Glycine max Ubiquitin carboxyl-terminal hydrolase (LOC100805602)

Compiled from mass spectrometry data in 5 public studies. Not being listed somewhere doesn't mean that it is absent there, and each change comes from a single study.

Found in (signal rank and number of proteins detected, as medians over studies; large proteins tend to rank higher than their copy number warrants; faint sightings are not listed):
• root | #940 of 5500 (1 study)
• leaf | #1700 of 7200 (1 study)
• alternative protein food | #1900 of 4300 (1 study)
• radicle | #1700 of 3100 (1 study)
• seed | #2400 of 3500 (1 study)